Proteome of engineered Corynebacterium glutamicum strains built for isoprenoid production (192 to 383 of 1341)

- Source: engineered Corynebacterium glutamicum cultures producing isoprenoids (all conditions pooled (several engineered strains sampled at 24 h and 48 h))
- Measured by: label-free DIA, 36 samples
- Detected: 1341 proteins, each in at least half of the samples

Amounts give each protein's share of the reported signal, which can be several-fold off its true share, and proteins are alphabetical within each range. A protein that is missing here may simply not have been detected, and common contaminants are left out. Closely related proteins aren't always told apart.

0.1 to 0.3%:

| gene name | accession | protein name |
| --- | --- | --- |
| ahcY | A4QC87 | Adenosylhomocysteinase |
| atpG | A4QDH2 | ATP synthase gamma chain |
| atpH | A4QDH0 | ATP synthase subunit delta |
| bipA | A4QD62 | 50S ribosomal subunit assembly factor BipA |
| cgR_0472 | A4QB39 | Uncharacterized protein |
| cgR_0808 | A4QC33 | Uncharacterized protein |
| cgR_0960 | A4QCI8 | Uncharacterized protein |
| cgR_1066 | A4QCU5 | Uncharacterized protein |
| cgR_1143 | A4QD24 | Uncharacterized protein |
| cgR_1303 | A4QDI7 | Starch synthase (maltosyl-transferring) |
| cgR_1587 | A4QEB3 | B12-binding domain-containing protein |
| cgR_1767 | A4QEU5 | HPr domain-containing protein |
| cgR_2016 | A4QFJ8 | Uncharacterized protein |
| cgR_2318 | A4QGF7 | Uncharacterized protein |
| cgR_2369 | A4QGK9 | ABC transporter domain-containing protein |
| cgR_2511 | A4QH06 | Uncharacterized protein |
| cgR_2626 | A4QHC4 | Uncharacterized protein |
| cgR_2760 | A4QHR3 | Uncharacterized protein |
| cgR_2761 | A4QHR4 | AMP-binding domain-containing protein |
| cgR_2831 | A4QHY4 | Superoxide dismutase |
| ftsY | A4QFD0 | Signal recognition particle receptor FtsY |
| greA | A4QCV8 | Transcription elongation factor GreA |
| leuA | A4QAP0 | 2-isopropylmalate synthase |
| map | A4QF14 | Methionine aminopeptidase |
| mqo | A4QF08 | Probable malate:quinone oxidoreductase |
| murC | A4QFM2 | UDP-N-acetylmuramate--L-alanine ligase |
| nadA | A4QD33 | Quinolinate synthase |
| purM | A4QGY1 | Phosphoribosylformylglycinamidine cyclo-ligase |
| rbpA | A4QE65 | RNA polymerase-binding protein RbpA |
| rplM | A4QBS3 | Large ribosomal subunit protein uL13 |
| rplQ | A4QBQ8 | Large ribosomal subunit protein bL17 |
| rplR | A4QBL2 | 50S ribosomal protein L18 |
| rpmD | A4QBL5 | Large ribosomal subunit protein uL30 |

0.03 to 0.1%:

| gene | protein id | description |
| --- | --- | --- |
| alaS | A4QEK7 | Alanine--tRNA ligase |
| argC | A4QDY8 | N-acetyl-gamma-glutamyl-phosphate reductase |
| argJ | A4QDY9 | Arginine biosynthesis bifunctional protein ArgJ |
| argS | A4QDE1 | Arginine--tRNA ligase |
| aroA | A4QC99 | 3-phosphoshikimate 1-carboxyvinyltransferase |
| aroB | A4QEJ6 | 3-dehydroquinate synthase |
| aspS | A4QEL0 | Aspartate--tRNA(Asp/Asn) ligase |
| atpF | A4QDG9 | ATP synthase subunit b |
| cgR_0003 | A4Q9S1 | Beta sliding clamp |
| cgR_0009 | A4Q9S7 | Uncharacterized protein |
| cgR_0125 | A4QA41 | Uncharacterized protein |
| cgR_0174 | A4QA90 | Aldo_ket_red domain-containing protein |
| cgR_0233 | A4QAE9 | Uncharacterized protein |
| cgR_0265 | A4QAI2 | Uncharacterized protein |
| cgR_0303 | A4QAM0 | CsbD domain-containing protein |
| cgR_0324 | A4QAP1 | Uncharacterized protein |
| cgR_0328 | A4QAP5 | Aspartokinase |
| cgR_0413 | A4QAY0 | PKS_ER domain-containing protein |
| cgR_0433 | A4QB00 | Uncharacterized protein |
| cgR_0723 | A4QBU7 | IMPDH domain-containing protein |
| cgR_0791 | A4QC16 | Exodeoxyribonuclease III |
| cgR_0823 | A4QC48 | Uncharacterized protein |
| cgR_0828 | A4QC53 | Uncharacterized protein |
| cgR_0855 | A4QC80 | Uncharacterized protein |
| cgR_0891 | A4QCB7 | Uncharacterized protein |
| cgR_0905 | A4QCD2 | Uncharacterized protein |
| cgR_0924 | A4QCF1 | Fe/B12 periplasmic-binding domain-containing protein |
| cgR_0944 | A4QCH1 | Peptidyl-prolyl cis-trans isomerase |
| cgR_0956 | A4QCI4 | Uncharacterized protein |
| cgR_0991 | A4QCL9 | MoCF_biosynth domain-containing protein |
| cgR_1002 | A4QCN1 | Aamy domain-containing protein |
| cgR_1013 | A4QCP2 | Uncharacterized protein |
| cgR_1038 | A4QCR7 | Glyceraldehyde-3-phosphate dehydrogenase |
| cgR_1090 | A4QCW9 | Uncharacterized protein |
| cgR_1150 | A4QD31 | Aminotran_5 domain-containing protein |
| cgR_1198 | A4QD79 | Uncharacterized protein |
| cgR_1199 | A4QD80 | Methyltransf_25 domain-containing protein |
| cgR_1201 | A4QD82 | Uncharacterized protein |
| cgR_1215 | A4QD96 | Uncharacterized protein |
| cgR_1347 | A4QDN2 | Acetolactate synthase |
| cgR_1382 | A4QDS0 | Alpha-1,4 glucan phosphorylase |
| cgR_1461 | A4QDZ2 | Ornithine carbamoyltransferase |
| cgR_1476 | A4QE08 | TPPK_C domain-containing protein |
| cgR_1567 | A4QE93 | Methionine synthase |
| cgR_1588 | A4QEB4 | METMALONYL_COA_MUTASE domain-containing protein |
| cgR_1591 | A4QEB7 | PHB domain-containing protein |
| cgR_1622 | A4QEE8 | PKS_ER domain-containing protein |
| cgR_1639 | A4QEG5 | Nucleotide-binding protein cgR_1639 |
| cgR_1647 | A4QEH3 | SAM_MT_RSMB_NOP domain-containing protein |
| cgR_1652 | A4QEH8 | Uncharacterized protein |
| cgR_1682 | A4QEK9 | APH domain-containing protein |
| cgR_1708 | A4QEN6 | Probable transcriptional regulatory protein cgR_1708 |
| cgR_1766 | A4QEU4 | Uncharacterized protein |
| cgR_1791 | A4QEW9 | Uncharacterized protein |
| cgR_1966 | A4QFE7 | Uncharacterized protein |
| cgR_1991 | A4QFH2 | Aamy domain-containing protein |
| cgR_2002 | A4QFI3 | Aamy domain-containing protein |
| cgR_2009 | A4QFJ0 | Malto-oligosyltrehalose trehalohydrolase |
| cgR_2084 | A4QFR8 | Branched-chain-amino-acid transaminase |
| cgR_2099 | A4QFT3 | Threonine synthase |
| cgR_2108 | A4QFU2 | Uncharacterized protein |
| cgR_2118 | A4QFV3 | Uncharacterized protein |
| cgR_2176 | A4QG12 | Uncharacterized protein |
| cgR_2181 | A4QG17 | Aminotran_1_2 domain-containing protein |
| cgR_2260 | A4QG98 | Uncharacterized protein |
| cgR_2313 | A4QGF2 | Uncharacterized protein |
| cgR_2320 | A4QGF9 | DSBA domain-containing protein |
| cgR_2338 | A4QGH7 | Uncharacterized protein |
| cgR_2346 | A4QGI5 | Uncharacterized protein |
| cgR_2354 | A4QGJ3 | Uncharacterized protein |
| cgR_2432 | A4QGS5 | Ribonucleoside-diphosphate reductase subunit beta |
| cgR_2437 | A4QGT1 | Ribonucleoside-diphosphate reductase |
| cgR_2466 | A4QGW1 | Serine acetyltransferase |
| cgR_2484 | A4QGX9 | GCV_T domain-containing protein |
| cgR_2503 | A4QGZ8 | Aminotran_1_2 domain-containing protein |
| cgR_2514 | A4QH09 | Uncharacterized protein |
| cgR_2525 | A4QH20 | Meso-diaminopimelate D-dehydrogenase |
| cgR_2527 | A4QH22 | Uncharacterized protein |
| cgR_2565 | A4QH61 | CarD_TRCF domain-containing protein |
| cgR_2573 | A4QH69 | Uncharacterized protein |
| cgR_2581 | A4QH79 | Uncharacterized protein |
| cgR_2611 | A4QHA9 | Uncharacterized protein |
| cgR_2656 | A4QHF5 | Phosphate acetyltransferase |
| cgR_2658 | A4QHF7 | N-acetyltransferase domain-containing protein |
| cgR_2702 | A4QHK2 | Adenosine 5'-phosphosulfate reductase |
| cgR_2721 | A4QHM1 | PHB domain-containing protein |
| cgR_2766 | A4QHR9 | Uncharacterized protein |
| cgR_2770 | A4QHS3 | Uncharacterized protein |
| cgR_2811 | A4QHW4 | Pyruvate kinase |
| cgR_2825 | A4QHX8 | DUF1338 domain-containing protein |
| cgR_2836 | A4QHY9 | Uncharacterized protein |
| cgR_2862 | A4QI16 | Thioredoxin domain-containing protein |
| cgR_2895 | A4QI49 | Uncharacterized protein |
| cgR_2981 | A4QID8 | Thioredoxin |
| cgR_6082 | A0A0B6VMH5 | Polyisoprenoid-binding protein |
| cgR_6139 | A0A0B6VRH6 | Phosphoserine phosphatase |
| cysS | A4QH41 | Cysteine--tRNA ligase |
| dnaJ | A4QHI8 | Chaperone protein DnaJ |
| efp | A4QEJ4 | Elongation factor P |
| ffh | A4QFC5 | Signal recognition particle protein |
| fmt | A4QEH4 | Methionyl-tRNA formyltransferase |
| folE | A4QH94 | GTP cyclohydrolase 1 |
| ftsH | A4QH95 | ATP-dependent zinc metalloprotease FtsH |
| glgB | A4QDI6 | 1,4-alpha-glucan branching enzyme GlgB |
| glmS | A4QFX9 | Glutamine--fructose-6-phosphate aminotransferase [isomerizing] |
| gltX | A4QDQ6 | Glutamate--tRNA ligase |
| hdpA | A4QFW4 | Dihydroxyacetone phosphatase |
| hemE | A4QB76 | Uroporphyrinogen decarboxylase |
| hisA | A4QFG1 | 1-(5-phosphoribosyl)-5-[(5-phosphoribosylamino)methylideneamino] imidazole-4-carboxamide isomerase |
| hisC | A4QFG6 | Histidinol-phosphate aminotransferase |
| hisD | A4QFG7 | Histidinol dehydrogenase |
| hisG | A4QE90 | ATP phosphoribosyltransferase |
| hisS | A4QEM1 | Histidine--tRNA ligase |
| infA | A4QBQ3 | Translation initiation factor IF-1 |
| infC | A4QDY1 | Translation initiation factor IF-3 |
| ispH | A4QCY9 | 4-hydroxy-3-methylbut-2-enyl diphosphate reductase |
| leuB | A4QDP9 | 3-isopropylmalate dehydrogenase |
| leuC | A4QDS8 | 3-isopropylmalate dehydratase large subunit |
| leuD | A4QDS9 | 3-isopropylmalate dehydratase small subunit |
| leuS | A4QI59 | Leucine--tRNA ligase |
| ligA | A4QDK5 | DNA ligase |
| lysS | A4QH86 | Lysine--tRNA ligase |
| mca | A4QCW0 | Mycothiol S-conjugate amidase |
| metG | A4QCN5 | Methionine--tRNA ligase |
| mshD | A4QGX4 | Mycothiol acetyltransferase |
| murE | A4QFM8 | UDP-N-acetylmuramoyl-L-alanyl-D-glutamate--2,6-diaminopimelate ligase |
| obg | A4QG78 | GTPase Obg |
| pepA | A4QFR9 | Probable cytosol aminopeptidase |
| pgi | A4QCJ4 | Glucose-6-phosphate isomerase |
| pheS | A4QIF6 | Phenylalanine--tRNA ligase alpha subunit |
| polA | A4QDW2 | DNA polymerase I |
| prfA | A4QDG1 | Peptide chain release factor 1 |
| prs | A4QCS2 | Ribose-phosphate pyrophosphokinase |
| purA | A4QHG2 | Adenylosuccinate synthetase |
| purC | A4QGZ4 | Phosphoribosylaminoimidazole-succinocarboxamide synthase |
| pyrD | A4QEA4 | Dihydroorotate dehydrogenase (quinone) |
| pyrE | A4QHG9 | Orotate phosphoribosyltransferase |
| pyrR | A4QEI8 | Bifunctional protein PyrR |
| recA | A4QEW3 | Protein RecA |
| rho | A4QDG0 | Transcription termination factor Rho |
| rpe | A4QEH2 | Ribulose-phosphate 3-epimerase |
| rplK | A4QBF0 | Large ribosomal subunit protein uL11 |
| rpmB | A4QCL1 | Large ribosomal subunit protein bL28 |
| rpmF | A4QCL5 | Large ribosomal subunit protein bL32 |
| rpmG | A4QCL0 | Large ribosomal subunit protein bL33 |
| rpsH | A4QBL0 | Small ribosomal subunit protein uS8 |
| rpsN | A4QCK9 | Small ribosomal subunit protein uS14 |
| rpsT | A4QG64 | Small ribosomal subunit protein bS20 |
| secA1 | A4QC94 | Protein translocase subunit SecA 1 |
| serS | A4QHT4 | Serine--tRNA ligase |
| sigA | A4QER8 | RNA polymerase sigma factor SigA |
| thiC | A4QDR7 | Phosphomethylpyrimidine synthase |
| thrB | A4QDE5 | Homoserine kinase |
| topA | A4QAW2 | DNA topoisomerase 1 |
| trpF | A4QI75 | N-(5'-phosphoribosyl)anthranilate isomerase |
| trpS | A4QC22 | Tryptophan--tRNA ligase |
| tyrS | A4QDZ9 | Tyrosine--tRNA ligase |
| upp | A4QC29 | Uracil phosphoribosyltransferase |
| valS | A4QG96 | Valine--tRNA ligase |